**peptidylprolyl isomerase (FKBP4), Felis catus**

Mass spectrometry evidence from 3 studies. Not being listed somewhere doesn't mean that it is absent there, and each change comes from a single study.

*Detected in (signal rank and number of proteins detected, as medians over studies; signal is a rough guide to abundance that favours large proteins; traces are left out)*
- oocytes	#190 of 3200 (1 study)
- renal cortex	#210 of 2600 (1 study)
- renal medulla	#230 of 2400 (1 study)
- brain	#540 of 1300 (1 study)